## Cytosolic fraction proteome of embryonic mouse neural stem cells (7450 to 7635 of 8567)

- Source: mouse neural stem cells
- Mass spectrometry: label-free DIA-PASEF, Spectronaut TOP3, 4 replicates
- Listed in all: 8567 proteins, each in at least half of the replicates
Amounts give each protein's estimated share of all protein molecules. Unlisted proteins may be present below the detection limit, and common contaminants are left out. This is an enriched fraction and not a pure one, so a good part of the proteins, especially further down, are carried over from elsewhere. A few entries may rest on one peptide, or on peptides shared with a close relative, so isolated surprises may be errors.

7450. Glutamine-dependent NAD(+) synthetase (Nadsyn1)  5 ppm
7451. Dedicator of cytokinesis protein 4 (Dock4)  5 ppm, known location: cell membrane and cytoplasm
7452. Cadherin-6 (Cdh6)  5 ppm, known location: cell membrane
7453. Surfeit locus protein 1 (Surf1)  5 ppm, known location: mitochondrion
7454. Innate immunity activator protein (Inava)  5 ppm, known location: nucleus and cytoplasm
7455. Centromere protein C (Cenpc)  5 ppm, known location: nucleus and chromosome
7456. Sesquipedalian-1 (Pheta1)  5 ppm, known location: early endosome and recycling endosome
7457. Polyadenylate-binding protein-interacting protein 2B (Paip2b)  5 ppm
7458. cGMP-dependent protein kinase 1 (Prkg1)  5 ppm, known location: cytoplasm
7459. Galactose-1-phosphate uridylyltransferase (Galt)  5 ppm
7460. Spindlin interactor and repressor of chromatin-binding protein (Spindoc)  5 ppm, known location: nucleus and chromosome
7461. Chitinase domain-containing protein 1 (Chid1)  5 ppm, known location: secreted and lysosome
7462. Sorting nexin-7 (Snx7)  5 ppm, known location: early endosome membrane
7463. Germinal-center associated nuclear protein (Mcm3ap)  5 ppm, known location: cytoplasm and nucleus
7464. Endothelin-converting enzyme 1 (Ece1)  5 ppm, known location: cell membrane
7465. Protein Lines homolog 1 (Lins1)  5 ppm
7466. V-type proton ATPase 16 kDa proteolipid subunit c (Atp6v0c)  5 ppm, known location: cytoplasmic vesicle and clathrin-coated vesicle membrane
7467. Microsomal glutathione S-transferase 1 (Mgst1)  5 ppm, known location: endoplasmic reticulum and mitochondrion
7468. Protein YIF1A (Yif1a)  5 ppm, known location: endoplasmic reticulum and Golgi
7469. Guanine nucleotide-binding protein subunit alpha-14 (Gna14)  5 ppm
7470. M-phase inducer phosphatase 3 (Cdc25c)  5 ppm, known location: nucleus
7471. Frizzled-8 (Fzd8)  5 ppm, known location: membrane and Golgi
7472. Sodium/myo-inositol cotransporter (Slc5a3)  5 ppm, known location: apical cell membrane and basolateral cell membrane
7473. Plexin-A4 (Plxna4)  5 ppm, known location: cell membrane
7474. Solute carrier family 53 member 1 (Xpr1)  5 ppm, known location: cell membrane
7475. Peptidyl-glycine alpha-amidating monooxygenase (Pam)  5 ppm, known location: cytoplasmic vesicle and secretory vesicle membrane
7476. Transcription termination factor 4, mitochondrial (Mterf4)  4.9 ppm, known location: mitochondrion
7477. AP-4 complex subunit epsilon-1 (Ap4e1)  4.9 ppm, known location: Golgi
7478. Receptor-interacting serine/threonine-protein kinase 2 (Ripk2)  4.9 ppm, known location: cytoplasm and cell membrane
7479. Uncharacterized protein C1orf198 homolog (Q8C3W1)  4.9 ppm, known location: cytoplasm
7480. Mitochondrial 10-formyltetrahydrofolate dehydrogenase (Aldh1l2)  4.9 ppm, known location: mitochondrion
7481. Glucoside xylosyltransferase 1 (Gxylt1)  4.9 ppm, known location: membrane
7482. Ankyrin repeat- and BTB/POZ domain-containing protein 3 (Abtb3)  4.9 ppm, known location: membrane
7483. Zinc phosphodiesterase ELAC protein 1 (Elac1)  4.9 ppm, known location: cytoplasm and cytosol
7484. Centrosomal protein kizuna (Kiz)  4.9 ppm, known location: cytoplasm and cytoskeleton
7485. ATP-binding cassette sub-family A member 2 (Abca2)  4.9 ppm, known location: endosome membrane and lysosome
7486. Exostosin-like 2 (Extl2)  4.9 ppm, known location: endoplasmic reticulum
7487. Nephrocystin-3 (Nphp3)  4.9 ppm, known location: cell projection and cilium
7488. Membrane-bound glycerophospholipid O-acyltransferase 2 (Mboat2)  4.9 ppm, known location: endoplasmic reticulum
7489. Protein phosphatase PTC7 homolog (Pptc7)  4.9 ppm, known location: mitochondrion
7490. Protein kish-B (Tmem167b)  4.9 ppm, known location: Golgi
7491. Na(+)/H(+) exchange regulatory cofactor NHE-RF2 (Nherf2)  4.9 ppm, known location: endomembrane system and nucleus
7492. G patch domain-containing protein 2-like (Gpatch2l)  4.9 ppm
7493. SWI/SNF-related matrix-associated actin-dependent regulator of chromatin subfamily A member 1 (Smarca1)  4.9 ppm, known location: nucleus
7494. Multiple epidermal growth factor-like domains protein 9 (Megf9)  4.9 ppm, known location: membrane
7495. Src kinase-associated phosphoprotein 2 (Skap2)  4.9 ppm, known location: cytoplasm
7496. Excitatory amino acid transporter 2 (Slc1a2)  4.9 ppm, known location: cell membrane
7497. Estradiol 17-beta-dehydrogenase 11 (Hsd17b11)  4.9 ppm, known location: endoplasmic reticulum and lipid droplet
7498. Xyloside xylosyltransferase 1 (Xxylt1)  4.9 ppm, known location: endoplasmic reticulum
7499. Protein Wnt-7b (Wnt7b)  4.9 ppm, known location: secreted and extracellular space
7500. Kelch-like protein 2 (Klhl2)  4.9 ppm, known location: cytoplasm and cytoskeleton
7501. Peroxisomal sarcosine oxidase (Pipox)  4.9 ppm, known location: peroxisome
7502. Reticulon-4 receptor (Rtn4r)  4.9 ppm, known location: cell membrane and membrane raft
7503. Zinc finger protein 64 (Zfp64)  4.9 ppm, known location: nucleus
7504. Transcription factor Dp-2 (Tfdp2)  4.8 ppm, known location: nucleus
7505. Rho GTPase-activating protein 19 (Arhgap19)  4.8 ppm
7506. Zinc finger protein 580 (Znf580)  4.8 ppm, known location: nucleus
7507. Pleckstrin homology domain-containing family M member 1 (Plekhm1)  4.8 ppm, known location: autolysosome membrane and endosome membrane
7508. Protein phosphatase EYA4 (Eya4)  4.8 ppm, known location: cytoplasm and nucleus
7509. Sodium- and chloride-dependent glycine transporter 1 (Slc6a9)  4.8 ppm, known location: cell membrane
7510. Protein CEBPZOS (Cebpzos)  4.8 ppm, known location: mitochondrion
7511. DNA-3-methyladenine glycosylase (Mpg)  4.8 ppm, known location: cytoplasm and mitochondrion
7512. Spermine oxidase (Smox)  4.8 ppm, known location: cytoplasm and nucleus
7513. Lysosomal acid lipase/cholesteryl ester hydrolase (Lipa)  4.8 ppm, known location: lysosome
7514. ATPase family AAA domain-containing protein 2 (Atad2)  4.8 ppm, known location: nucleus
7515. Zinc finger CCHC domain-containing protein 7 (Zcchc7)  4.8 ppm, known location: nucleus and nucleolus
7516. Zinc finger SWIM domain-containing protein 7 (Zswim7)  4.8 ppm, known location: nucleus
7517. Dynamin-binding protein (Dnmbp)  4.8 ppm, known location: cytoplasm and Golgi
7518. Patatin-like phospholipase domain-containing protein 6 (Pnpla6)  4.8 ppm, known location: endoplasmic reticulum
7519. PHD finger protein 21A (Phf21a)  4.8 ppm, known location: nucleus
7520. DNA-directed RNA polymerase III subunit RPC7-like (Polr3gl)  4.8 ppm, known location: nucleus
7521. Leucine-rich repeat-containing protein 28 (Lrrc28)  4.8 ppm
7522. Origin recognition complex subunit 3 (Orc3)  4.8 ppm, known location: nucleus and chromosome
7523. GTP-binding protein 8 (Gtpbp8)  4.8 ppm
7524. Coiled-coil domain-containing protein 66 (Ccdc66)  4.8 ppm, known location: cytoplasm and cytoskeleton
7525. Olfactomedin-like protein 3 (Olfml3)  4.8 ppm, known location: secreted
7526. Histone-lysine N-methyltransferase 2A (Kmt2a)  4.8 ppm, known location: nucleus
7527. Transcription factor SOX-12 (Sox12)  4.8 ppm, known location: nucleus
7528. Coagulation factor XIII A chain (F13a1)  4.8 ppm, known location: cytoplasm and secreted
7529. Zinc finger protein 431 (Znf431)  4.8 ppm, known location: nucleus
7530. Voltage-dependent calcium channel gamma-7 subunit (Cacng7)  4.8 ppm, known location: cell membrane
7531. Zinc fingers and homeoboxes protein 3 (Zhx3)  4.8 ppm, known location: nucleus
7532. BEN domain-containing protein 3 (Bend3)  4.8 ppm, known location: nucleus and nucleolus
7533. MAX gene-associated protein (Mga)  4.8 ppm, known location: nucleus
7534. Glycerol-3-phosphate acyltransferase 1, mitochondrial (Gpam)  4.8 ppm, known location: mitochondrion
7535. Protein NDRG1 (Ndrg1)  4.8 ppm, known location: cytoplasm and cytosol
7536. Zinc finger protein 8 (Znf8)  4.8 ppm, known location: nucleus
7537. SH2 domain-containing adapter protein B (Shb)  4.8 ppm, known location: cytoplasm and cell membrane
7538. Matrix metalloproteinase-15 (Mmp15)  4.8 ppm, known location: membrane
7539. Ataxin-7-like protein 3 (Atxn7l3)  4.8 ppm, known location: nucleus
7540. Solute carrier family 25 member 36 (Slc25a36)  4.8 ppm, known location: mitochondrion
7541. Peroxisomal membrane protein PEX16 (Pex16)  4.8 ppm, known location: peroxisome
7542. Leucine zipper putative tumor suppressor 2 (Lzts2)  4.8 ppm, known location: cytoplasm and cytoskeleton
7543. Palmitoyltransferase ZDHHC20 (Zdhhc20)  4.8 ppm, known location: Golgi and cell membrane
7544. Lactadherin (Mfge8)  4.8 ppm, known location: membrane and secreted
7545. Ras-related protein Rab-3D (Rab3d)  4.8 ppm, known location: cell membrane
7546. Zinc finger protein 646 (Zfp646)  4.8 ppm
7547. FUN14 domain-containing protein 1 (Fundc1)  4.8 ppm, known location: mitochondrion
7548. Cingulin (Cgn)  4.8 ppm, known location: cell junction and tight junction
7549. E3 ubiquitin-protein ligase RNF5 (Rnf5)  4.8 ppm, known location: cell membrane and mitochondrion
7550. Protrudin (Zfyve27)  4.7 ppm, known location: recycling endosome membrane and endoplasmic reticulum
7551. Myogenesis-regulating glycosidase (Myorg)  4.7 ppm, known location: nucleus and endoplasmic reticulum
7552. Serine/threonine-protein kinase LMTK2 (Lmtk2)  4.7 ppm, known location: membrane
7553. B-cell lymphoma/leukemia 11B (Bcl11b)  4.7 ppm, known location: nucleus
7554. C-X-C chemokine receptor type 4 (Cxcr4)  4.7 ppm, known location: cell membrane and cell junction
7555. BMP-binding endothelial regulator protein (Bmper)  4.7 ppm, known location: secreted
7556. Protein FAM131B (Fam131b)  4.7 ppm
7557. Consortin (Cnst)  4.7 ppm, known location: cell membrane and Golgi
7558. RING finger and SPRY domain-containing protein 1 (Rspry1)  4.7 ppm, known location: secreted
7559. Receptor expression-enhancing protein 4 (Reep4)  4.7 ppm, known location: endoplasmic reticulum
7560. Thioredoxin domain-containing protein 16 (Txndc16)  4.7 ppm, known location: secreted and endoplasmic reticulum
7561. Histone-lysine N-methyltransferase ASH1L (Ash1l)  4.7 ppm, known location: nucleus and cell junction
7562. Pentatricopeptide repeat-containing protein 1, mitochondrial (Ptcd1)  4.7 ppm, known location: mitochondrion
7563. Phosphatidylinositol 3-kinase regulatory subunit gamma (Pik3r3)  4.7 ppm
7564. Uncharacterized protein C5orf34 homolog (Q3UJC8)  4.7 ppm
7565. Glycosyltransferase 8 domain-containing protein 1 (Glt8d1)  4.7 ppm, known location: membrane
7566. Thymocyte selection-associated high mobility group box protein TOX (Tox)  4.7 ppm, known location: nucleus
7567. MAGUK p55 subfamily member 3 (Mpp3)  4.7 ppm, known location: apical cell membrane and cell membrane
7568. G-protein coupled receptor-associated protein LMBRD2 (Lmbrd2)  4.7 ppm, known location: cell membrane
7569. REST corepressor 3 (Rcor3)  4.7 ppm, known location: nucleus
7570. Transcription factor Jun (Jun)  4.7 ppm, known location: nucleus
7571. H(+)/Cl(-) exchange transporter 4 (Clcn4)  4.7 ppm, known location: early endosome membrane and late endosome membrane
7572. Rho GTPase-activating protein 42 (Arhgap42)  4.7 ppm
7573. Cytoplasmic polyadenylation element-binding protein 4 (Cpeb4)  4.7 ppm, known location: cytoplasm and cell projection
7574. Protein O-mannose kinase (Pomk)  4.7 ppm, known location: endoplasmic reticulum
7575. Protein DOP1B (Dop1b)  4.7 ppm, known location: early endosome membrane and Golgi
7576. Ras-related GTP-binding protein B (Rragb)  4.7 ppm, known location: cytoplasm and lysosome
7577. Chromodomain-helicase-DNA-binding protein 7 (Chd7)  4.7 ppm, known location: nucleus
7578. Endonuclease domain-containing 1 protein (Endod1)  4.7 ppm, known location: secreted
7579. Lysine-specific demethylase 2A (Kdm2a)  4.7 ppm, known location: nucleus and nucleoplasm
7580. snRNA-activating protein complex subunit 1 (Snapc1)  4.7 ppm, known location: nucleus
7581. Cell division cycle-associated protein 2 (Cdca2)  4.7 ppm, known location: nucleus
7582. Lymphoid enhancer-binding factor 1 (Lef1)  4.7 ppm, known location: nucleus
7583. Myotubularin (Mtm1)  4.7 ppm, known location: cytoplasm and cell membrane
7584. AP-4 complex subunit beta-1 (Ap4b1)  4.7 ppm, known location: Golgi
7585. Dual specificity protein kinase CLK1 (Clk1)  4.7 ppm, known location: nucleus
7586. Complement C1q subcomponent subunit C (C1qc)  4.7 ppm, known location: secreted and cell surface
7587. General transcription factor IIH subunit 1 (Gtf2h1)  4.7 ppm, known location: nucleus
7588. Zinc finger SWIM domain-containing protein 5 (Zswim5)  4.7 ppm
7589. Adipocyte enhancer-binding protein 1 (Aebp1)  4.6 ppm, known location: secreted and cytoplasm
7590. E3 ubiquitin-protein ligase MARCHF7 (Marchf7)  4.6 ppm, known location: cytoplasm
7591. Beta-hexosaminidase subunit beta (Hexb)  4.6 ppm, known location: lysosome and cytoplasmic vesicle
7592. Inverted formin-2 (Inf2)  4.6 ppm, known location: cytoplasm and perinuclear region
7593. Probable RNA-binding protein 18 (Rbm18)  4.6 ppm
7594. Amyloid beta precursor protein binding family B member 2 (Apbb2)  4.6 ppm, known location: endoplasmic reticulum and Golgi
7595. Putative ribosome-binding factor A, mitochondrial (Rbfa)  4.6 ppm, known location: mitochondrion
7596. Nectin-3 (Nectin3)  4.6 ppm, known location: cell membrane and postsynaptic cell membrane
7597. Host cell factor 2 (Hcfc2)  4.6 ppm, known location: cytoplasm and nucleus
7598. Platelet-derived growth factor receptor beta (Pdgfrb)  4.6 ppm, known location: cell membrane and cytoplasmic vesicle
7599. Pleckstrin homology domain-containing family A member 6 (Plekha6)  4.6 ppm
7600. 1-phosphatidylinositol 4,5-bisphosphate phosphodiesterase gamma-2 (Plcg2)  4.6 ppm, known location: membrane raft
7601. Nephrocystin-4 (Nphp4)  4.6 ppm, known location: cytoplasm and cytoskeleton
7602. DNA-directed DNA/RNA polymerase mu (Polm)  4.6 ppm, known location: nucleus
7603. PWWP domain-containing protein 2A (Pwwp2a)  4.6 ppm, known location: nucleus
7604. NADH dehydrogenase (ubiquinone) complex I, assembly factor 6 (Ndufaf6)  4.6 ppm, known location: mitochondrion
7605. Helicase POLQ-like (Helq)  4.6 ppm, known location: nucleus and chromosome
7606. E3 ubiquitin-protein ligase SIAH1B (Siah1b)  4.6 ppm, known location: cytoplasm and nucleus
7607. N-acetylgalactosaminyltransferase 7 (Galnt7)  4.6 ppm, known location: Golgi
7608. Beta/gamma crystallin domain-containing protein 3 (Crybg3)  4.6 ppm
7609. Bridging integrator 2 (Bin2)  4.6 ppm, known location: cytoplasm and cell projection
7610. Zinc finger and BTB domain-containing protein 48 (Zbtb48)  4.6 ppm, known location: nucleus and chromosome
7611. Epsin-3 (Epn3)  4.6 ppm, known location: cytoplasm and cell cortex
7612. Mitochondrial calcium uniporter regulator 1 (Mcur1)  4.6 ppm, known location: mitochondrion
7613. DnaJ homolog subfamily C member 14 (Dnajc14)  4.6 ppm, known location: endoplasmic reticulum
7614. Neprilysin (Mme)  4.6 ppm, known location: cell membrane
7615. Plasma membrane calcium-transporting ATPase 2 (Atp2b2)  4.6 ppm, known location: cell membrane and apical cell membrane
7616. Zinc fingers and homeoboxes protein 2 (Zhx2)  4.6 ppm, known location: nucleus
7617. Ral guanine nucleotide dissociation stimulator-like 1 (Rgl1)  4.6 ppm
7618. Alpha-1,6-mannosylglycoprotein 6-beta-N-acetylglucosaminyltransferase A (Mgat5)  4.6 ppm, known location: Golgi and perikaryon
7619. Nuclear receptor coactivator 7 (Ncoa7)  4.6 ppm, known location: nucleus
7620. Auxilin (Dnajc6)  4.6 ppm, known location: cytoplasmic vesicle and clathrin-coated vesicle
7621. Dedicator of cytokinesis protein 9 (Dock9)  4.6 ppm, known location: endomembrane system
7622. Tumor necrosis factor receptor superfamily member 19 (Tnfrsf19)  4.6 ppm, known location: cell membrane and secreted
7623. RAS guanyl-releasing protein 1 (Rasgrp1)  4.6 ppm, known location: cytoplasm and cytosol
7624. Ferredoxin-fold anticodon-binding domain-containing protein 1 homolog (Fdxacb1)  4.5 ppm
7625. 3-oxoacyl-[acyl-carrier-protein] synthase, mitochondrial (Oxsm)  4.5 ppm, known location: mitochondrion
7626. Succinate dehydrogenase assembly factor 2, mitochondrial (Sdhaf2)  4.5 ppm, known location: mitochondrion
7627. Ectodysplasin-A (Eda)  4.5 ppm, known location: cell membrane and secreted
7628. Serine/threonine-protein kinase 10 (Stk10)  4.5 ppm, known location: cell membrane
7629. Protein Jumonji (Jarid2)  4.5 ppm, known location: nucleus
7630. Male-specific lethal 1 homolog (Msl1)  4.5 ppm, known location: nucleus and nucleoplasm
7631. Protection of telomeres protein 1 (Pot1)  4.5 ppm, known location: nucleus and chromosome
7632. Cilia- and flagella-associated protein 97 (Cfap97)  4.5 ppm
7633. 1-phosphatidylinositol 4,5-bisphosphate phosphodiesterase beta-2 (Plcb2)  4.5 ppm
7634. tRNA 2'-phosphotransferase 1 (Trpt1)  4.5 ppm
7635. Zinc finger protein 40 (Hivep1)  4.5 ppm, known location: nucleus